## Enolase (eno), Bacillus subtilis [P37869]

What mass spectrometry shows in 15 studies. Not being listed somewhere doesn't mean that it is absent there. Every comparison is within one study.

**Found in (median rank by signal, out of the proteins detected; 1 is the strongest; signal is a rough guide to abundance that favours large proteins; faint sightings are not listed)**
- pellicle biofilm | rank 12 of 2500 (1 study)
- spores | rank 10 of 1500 (2 studies, 8 to 12)
- cultured cells | rank 16 of 1600 (9 studies, middle half 14 to 43)
- spores and germinating cells | rank 27 of 1500 (1 study)

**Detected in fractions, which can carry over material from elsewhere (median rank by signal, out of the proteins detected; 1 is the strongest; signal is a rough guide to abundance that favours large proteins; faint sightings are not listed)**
- cultured cells, soluble fraction | rank 11 of 1700 (1 study)
- cultured cells, cytosol | rank 23 of 930 (2 studies, 13 to 33)

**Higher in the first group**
- ymcA deletion vs wild type, late exponential phase, in Bacillus subtilis 168 cells grown in LB: 2x (n=4)

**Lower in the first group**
- 60 min at 54 °C vs before heat shock, wild type, in Bacillus subtilis cultures grown in LB medium at 37 °C: 1.8x (n=3)
- transition phase vs late exponential phase, wild type, in Bacillus subtilis 168 cells grown in LB: 1.6x (n=4)
- transition phase vs late exponential phase, ymcA deletion, in Bacillus subtilis 168 cells grown in LB: 1.5x (n=4)